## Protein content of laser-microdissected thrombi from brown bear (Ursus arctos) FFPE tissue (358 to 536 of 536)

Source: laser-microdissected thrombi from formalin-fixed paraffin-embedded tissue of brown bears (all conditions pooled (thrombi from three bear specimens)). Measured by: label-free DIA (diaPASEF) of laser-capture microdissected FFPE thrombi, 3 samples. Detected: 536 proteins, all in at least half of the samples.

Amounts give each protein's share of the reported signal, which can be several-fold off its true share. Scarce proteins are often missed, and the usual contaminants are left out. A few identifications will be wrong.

- KPNB1 (importin subunit beta-1) — 0.021%
- CCS (copper chaperone for superoxide dismutase isoform X1) — 0.02%
- FLOT1 (Flotillin) — 0.02%
- PSMB5 (Proteasome subunit beta) — 0.02%
- ATP1A1 (Sodium/potassium-transporting ATPase subunit alpha) — 0.02%, seen in 2 of 3
- CLTC (Clathrin heavy chain) — 0.02%
- EEF1D (elongation factor 1-delta isoform X1) — 0.02%
- PSMD9 (26S proteasome non-ATPase regulatory subunit 9) — 0.02%
- PSMD1 (26S proteasome non-ATPase regulatory subunit 1) — 0.02%
- STMN1 (Stathmin) — 0.02%
- APOA2 (apolipoprotein A-II) — 0.019%
- USP5 (Ubiquitin carboxyl-terminal hydrolase) — 0.019%
- GSS (Glutathione synthetase) — 0.019%
- HSPG2 (basement membrane-specific heparan sulfate proteoglycan core protein isoform X3) — 0.019%
- ADD1 (alpha-adducin isoform X2) — 0.019%
- GSDMA (gasdermin-A isoform X1) — 0.019%, seen in 2 of 3
- EPHX1 (Epoxide hydrolase) — 0.019%, seen in 2 of 3
- RAB10 (ras-related protein Rab-10) — 0.019%
- PTPA (Serine/threonine-protein phosphatase 2A activator) — 0.019%
- B2M (Beta-2-microglobulin) — 0.019%
- HSPA9 (stress-70 protein, mitochondrial) — 0.019%
- BSG (basigin) — 0.018%
- RPS3A (40S ribosomal protein S3a) — 0.018%, seen in 2 of 3
- COL4A1 (collagen alpha-1(IV) chain) — 0.018%
- ALAD (Delta-aminolevulinic acid dehydratase) — 0.018%
- ALDH1A1 (retinal dehydrogenase 1) — 0.018%
- NAXD (ATP-dependent (S)-NAD(P)H-hydrate dehydratase) — 0.018%
- CCT4 (T-complex protein 1 subunit delta) — 0.018%
- NMRAL1 (nmrA-like family domain-containing protein 1 isoform X1) — 0.018%
- RPS14 (40S ribosomal protein S14 isoform X2) — 0.018%
- DNAJB2 (dnaJ homolog subfamily B member 2 isoform X3) — 0.017%, seen in 2 of 3
- F2 (Prothrombin) — 0.017%, seen in 2 of 3
- PGM2 (phosphoglucomutase-2) — 0.017%, seen in 2 of 3
- RPS19 (40S ribosomal protein S19) — 0.017%, seen in 2 of 3
- HSPA12B (heat shock 70 kDa protein 12B) — 0.017%, seen in 2 of 3
- BPI (bactericidal permeability-increasing protein) — 0.017%, seen in 2 of 3
- FERMT3 (fermitin family homolog 3) — 0.017%
- F13A1 (coagulation factor XIII A chain) — 0.017%
- CAPN2 (calpain-2 catalytic subunit) — 0.017%, seen in 2 of 3
- RPL10A (Ribosomal protein) — 0.017%, seen in 2 of 3
- RPS7 (40S ribosomal protein S7) — 0.017%, seen in 2 of 3
- SGTA (small glutamine-rich tetratricopeptide repeat-containing protein alpha) — 0.017%
- SH3BGRL (SH3 domain-binding glutamic acid-rich-like protein) — 0.017%
- MYO1C (unconventional myosin-Ic isoform X3) — 0.017%
- MPST (Sulfurtransferase) — 0.017%
- PSMD13 (26S proteasome non-ATPase regulatory subunit 13 isoform X2) — 0.017%
- ANXA4 (Annexin) — 0.017%, seen in 2 of 3
- ADD2 (beta-adducin) — 0.017%
- SFPQ (splicing factor, proline- and glutamine-rich isoform X2) — 0.017%
- OXSR1 (serine/threonine-protein kinase OSR1 isoform X1) — 0.016%
- RPIA (ribose-5-phosphate isomerase) — 0.016%, seen in 2 of 3
- PARVB (beta-parvin isoform X1) — 0.016%, seen in 2 of 3
- PCTP (phosphatidylcholine transfer protein isoform X1) — 0.016%, seen in 2 of 3
- RPS8 (40S ribosomal protein S8) — 0.016%, seen in 2 of 3
- CALD1 (caldesmon isoform X1) — 0.016%
- PURA (transcriptional activator protein Pur-alpha) — 0.016%
- OGDH (2-oxoglutarate dehydrogenase, mitochondrial) — 0.016%, seen in 2 of 3
- LOC113260550 (carbonyl reductase) — 0.016%
- EIF4A1 (eukaryotic initiation factor 4A-I isoform X1) — 0.015%
- RPL7A (60S ribosomal protein L7a) — 0.015%, seen in 2 of 3
- YWHAG (14-3-3 protein gamma) — 0.015%
- CS (Citrate synthase) — 0.015%, seen in 2 of 3
- PRDX3 (Peroxiredoxin) — 0.015%, seen in 2 of 3
- ANXA11 (Annexin) — 0.015%
- PKP1 (plakophilin-1) — 0.015%, seen in 2 of 3
- P4HB (Protein disulfide-isomerase) — 0.015%
- CAVIN3 (caveolae-associated protein 3 isoform X1) — 0.015%, seen in 2 of 3
- LOC113266329 (Alpha-1-acid glycoprotein) — 0.015%
- ARF4 (ADP-ribosylation factor 4) — 0.014%
- C8B (complement component C8 beta chain) — 0.014%
- NUDT5 (ADP-sugar pyrophosphatase) — 0.014%
- NPEPPS (Aminopeptidase) — 0.014%
- LASP1 (LIM and SH3 domain protein 1 isoform X1) — 0.014%
- FLOT2 (Flotillin) — 0.014%, seen in 2 of 3
- RPL21 (60S ribosomal protein L21) — 0.014%
- PSMC6 (26S proteasome regulatory subunit 10B) — 0.014%
- CPB2 (carboxypeptidase B2) — 0.014%, seen in 2 of 3
- CAMP (cathelicidin antimicrobial peptide) — 0.014%
- CCT5 (T-complex protein 1 subunit epsilon) — 0.014%
- PCBP1 (poly(RC)-binding protein 1) — 0.014%
- GP1BA (platelet glycoprotein Ib alpha chain) — 0.013%, seen in 2 of 3
- UBE2V1 (ubiquitin-conjugating enzyme E2 variant 1 isoform X1) — 0.013%
- PKLR (Pyruvate kinase) — 0.013%
- CAND1 (cullin-associated NEDD8-dissociated protein 1) — 0.013%
- DYNC1H1 (cytoplasmic dynein 1 heavy chain 1 isoform X2) — 0.013%
- LOC113260850 (carbonyl reductase) — 0.013%
- PSMA2 (Proteasome subunit alpha type) — 0.013%
- GP1BB (platelet glycoprotein Ib beta chain) — 0.013%, seen in 2 of 3
- FSCN1 (Fascin) — 0.013%, seen in 2 of 3
- LMNB2 (lamin-B2) — 0.013%, seen in 2 of 3
- MMP9 (matrix metalloproteinase-9) — 0.013%
- RSU1 (ras suppressor protein 1) — 0.013%
- LGALS3 (Galectin) — 0.013%
- TSTA3 (GDP-L-fucose synthase isoform X1) — 0.013%
- PSMA6 (Proteasome subunit alpha type) — 0.013%
- FBLN1 (Fibulin-1) — 0.012%, seen in 2 of 3
- CD5L (CD5 antigen-like) — 0.012%
- RPLP2 (60S acidic ribosomal protein P2) — 0.012%
- SNAP23 (synaptosomal-associated protein 23 isoform X2) — 0.012%
- CAST (calpastatin isoform X1) — 0.012%, seen in 2 of 3
- BANF1 (barrier-to-autointegration factor) — 0.012%
- ACAT2 (acetyl-CoA acetyltransferase, cytosolic) — 0.012%, seen in 2 of 3
- OTUB1 (Ubiquitin thioesterase) — 0.012%
- QSOX1 (Sulfhydryl oxidase) — 0.012%
- PEBP1 (phosphatidylethanolamine-binding protein 1) — 0.012%
- LOC113243251 (cytochrome P450 2A13-like) — 0.012%, seen in 2 of 3
- TXNRD2 (thioredoxin reductase 2, mitochondrial) — 0.012%
- TF (serotransferrin isoform X2) — 0.012%, seen in 2 of 3
- NAPA (alpha-soluble NSF attachment protein) — 0.011%
- SRSF1 (serine/arginine-rich splicing factor 1) — 0.011%
- NSFL1C (NSFL1 cofactor p47 isoform X1) — 0.011%, seen in 2 of 3
- COL6A2 (collagen alpha-2(VI) chain isoform X2) — 0.011%, seen in 2 of 3
- LRG1 (leucine-rich alpha-2-glycoprotein) — 0.011%
- ENDOD1 (endonuclease domain-containing 1 protein) — 0.011%
- FN3KRP (ketosamine-3-kinase) — 0.011%, seen in 2 of 3
- TBCEL (tubulin-specific chaperone cofactor E-like protein) — 0.011%, seen in 2 of 3
- EHD3 (EH domain-containing protein 3 isoform X1) — 0.011%
- PAFAH1B1 (Platelet-activating factor acetylhydrolase IB subunit alpha) — 0.011%
- ACAT1 (acetyl-CoA acetyltransferase, mitochondrial isoform X2) — 0.011%, seen in 2 of 3
- PCK2 (phosphoenolpyruvate carboxykinase) — 0.011%, seen in 2 of 3
- CORO1C (Coronin) — 0.01%
- PDIA4 (Protein disulfide-isomerase A4) — 0.01%
- ATOX1 (copper transport protein ATOX1) — 0.01%, seen in 2 of 3
- TBCA (Tubulin-specific chaperone A) — 0.01%, seen in 2 of 3
- KNG1 (kininogen-1 isoform X1) — 0.01%
- APCS (Pentaxin) — 0.01%
- PSME2 (proteasome activator complex subunit 2) — 0.0097%
- LOC113257253 (histone H1x) — 0.0097%, seen in 2 of 3
- LAP3 (cytosol aminopeptidase) — 0.0096%
- PTBP1 (polypyrimidine tract-binding protein 1 isoform X3) — 0.0096%, seen in 2 of 3
- SH3GLB2 (endophilin-B2 isoform X2) — 0.0095%, seen in 2 of 3
- HP1BP3 (heterochromatin protein 1-binding protein 3 isoform X2) — 0.0094%, seen in 2 of 3
- CRYZ (quinone oxidoreductase) — 0.0094%
- LOC113247489 (erythroid membrane-associated protein-like) — 0.0093%, seen in 2 of 3
- C7 (complement component C7) — 0.0093%
- DDX5 (probable ATP-dependent RNA helicase DDX5) — 0.0092%
- GOT2 (Aspartate aminotransferase) — 0.009%
- SERPINF1 (pigment epithelium-derived factor) — 0.0089%
- ETFB (Electron transfer flavoprotein subunit beta) — 0.0088%
- SERPIND1 (heparin cofactor 2 isoform X1) — 0.0088%, seen in 2 of 3
- ANK3 (ankyrin-3 isoform X1) — 0.0087%, seen in 2 of 3
- CNP (2',3'-cyclic-nucleotide 3'-phosphodiesterase) — 0.0087%, seen in 2 of 3
- ASNA1 — 0.0087%
- GAPVD1 (GTPase-activating protein and VPS9 domain-containing protein 1 isoform X2) — 0.0086%
- CTNND1 (catenin delta-1 isoform X2) — 0.0083%, seen in 2 of 3
- ATP2A3 (Calcium-transporting ATPase) — 0.0082%, seen in 2 of 3
- PSMD7 (26S proteasome non-ATPase regulatory subunit 7) — 0.0082%
- ISG15 (ubiquitin-like protein ISG15) — 0.0079%
- GLUD1 (Glutamate dehydrogenase) — 0.0076%, seen in 2 of 3
- PHGDH (D-3-phosphoglycerate dehydrogenase) — 0.0073%
- DBNL (drebrin-like protein isoform X1) — 0.0072%
- TIMP1 (metalloproteinase inhibitor 1) — 0.0072%, seen in 2 of 3
- LTA4H (Leukotriene A(4) hydrolase) — 0.0072%
- EFHD2 (EF-hand domain-containing protein D2) — 0.0071%
- COL6A3 (collagen alpha-3(VI) chain isoform X3) — 0.007%, seen in 2 of 3
- PPP2R1A (serine/threonine-protein phosphatase 2A 65 kDa regulatory subunit A alpha isoform isoform X4) — 0.007%
- FGL1 (fibrinogen-like protein 1) — 0.007%, seen in 2 of 3
- AFM (afamin) — 0.0069%, seen in 2 of 3
- C8A (complement component C8 alpha chain) — 0.0068%
- TPP2 (tripeptidyl-peptidase 2 isoform X2) — 0.0067%
- GLOD4 (glyoxalase domain-containing protein 4) — 0.0066%, seen in 2 of 3
- PPM1B (protein phosphatase 1B isoform X1) — 0.0062%, seen in 2 of 3
- IPO5 (importin-5) — 0.0062%, seen in 2 of 3
- C4BPB (C4b-binding protein beta chain) — 0.0062%
- AGT (angiotensinogen) — 0.0061%, seen in 2 of 3
- CCT2 (T-complex protein 1 subunit beta) — 0.0061%
- PGM2L1 (glucose 1,6-bisphosphate synthase) — 0.0059%, seen in 2 of 3
- ZYX (zyxin isoform X1) — 0.0056%, seen in 2 of 3
- GP5 (platelet glycoprotein V) — 0.0055%, seen in 2 of 3
- SKP1 (S-phase kinase-associated protein 1) — 0.005%, seen in 2 of 3
- DDAH2 (N(G),N(G)-dimethylarginine dimethylaminohydrolase 2) — 0.005%, seen in 2 of 3
- SH3GLB1 (endophilin-B1 isoform X2) — 0.0047%, seen in 2 of 3
- ARF1 (ADP-ribosylation factor 1) — 0.0043%, seen in 2 of 3
- LOC113242684 (complement C3-like) — 0.0043%, seen in 2 of 3
- PLEK (pleckstrin isoform X2) — 0.0043%, seen in 2 of 3
- C2 (complement C2) — 0.0041%, seen in 2 of 3
- MRI1 (Methylthioribose-1-phosphate isomerase) — 0.0036%, seen in 2 of 3
- LIMS1 (LIM and senescent cell antigen-like-containing domain protein) — 0.0033%, seen in 2 of 3
- IDE (insulin-degrading enzyme isoform X2) — 0.003%, seen in 2 of 3